**Pseudomonas putida PP_1230 – DUF945 domain-containing protein [Q88NH9]**

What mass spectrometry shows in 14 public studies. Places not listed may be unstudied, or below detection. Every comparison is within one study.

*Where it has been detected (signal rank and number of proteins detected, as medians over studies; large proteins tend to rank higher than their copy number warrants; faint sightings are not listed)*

cultured cells | rank 780 of 2000 (14 studies, middle half 520 to 840)

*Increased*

Pseudomonas putida KT2440 wild-type strain cultures; glucose with acetate vs glucose alone: 1.6x (n=3)
Pseudomonas putida KT2440 wild-type cells carrying plasmid pTE518; 0.5 g/L isoprenol vs glucose: 1.7x (n=2)
Pseudomonas putida KT2440 wild-type cells carrying plasmid pTE518; 1 g/L isoprenol vs glucose: 1.7x (n=2)
Pseudomonas putida KT2440 wild-type cells carrying plasmid pTE518; 2 g/L isoprenol vs glucose: 1.9x (n=2)
Pseudomonas putida KT2440 isoprenol-producing CRISPRi strains; CRISPRi of PP_0812, PP_0815 vs control strain: 2.7x (n=3)
Pseudomonas putida KT2440 isoprenol-producing CRISPRi strains; CRISPRi of PP_0812, PP_4189 vs control strain: 2.3x (n=3)
Pseudomonas putida KT2440 isoprenol-producing CRISPRi strains; CRISPRi of PP_0813, PP_0814, PP_1769 vs control strain: 2.8x (n=3)
Pseudomonas putida KT2440 isoprenol-producing CRISPRi strains; CRISPRi of PP_0813, PP_0814 vs control strain: 2.1x (n=3)
Pseudomonas putida KT2440 CRISPRi strains engineered for isoprenol production; CRISPRi PP_0368+PP_0437 vs control strain: 1.5x (n=3)
Pseudomonas putida KT2440 CRISPRi strains engineered for isoprenol production; CRISPRi PP_0368+PP_0528+PP_0812 vs control strain: 1.6x (n=3)
Pseudomonas putida KT2440 CRISPRi strains engineered for isoprenol production; CRISPRi PP_0368+PP_0751+PP_0812+PP_0815 vs control strain: 1.7x (n=3)
Pseudomonas putida KT2440 CRISPRi strains engineered for isoprenol production; CRISPRi PP_0368+PP_0812+PP_0813+PP_0815 vs control strain: 1.8x (n=3); this study has 5 more such comparisons

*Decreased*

engineered Pseudomonas putida KT2440 strain 2162 cells; gacA deletion vs parent strain: 8x (n=4)
genome-reduced Pseudomonas putida KT2440 SEM1.4 cells grown on acetate minimal medium; acetate-evolved clone vs parental strain, both grown in 100 mM acetate: 12x (n=4)
genome-reduced Pseudomonas putida KT2440 SEM1.4 cells grown on acetate minimal medium; gacA E197K and fabB L77P double mutant vs parental strain, both grown in 100 mM acetate: 9.5x (n=4)

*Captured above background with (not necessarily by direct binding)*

Pseudomonas putida KT2440 cells labeled in situ and enriched on streptavidin; PQQ6 probe vs native PQQ: 5.1x (n=4)
Pseudomonas putida KT2440 cells labeled in situ and enriched on streptavidin; PQQ2 probe vs native PQQ: 7.1x (n=4)
Pseudomonas putida KT2440 cells labeled in situ and enriched on streptavidin; PQQ4 probe vs native PQQ: 3.7x (n=4)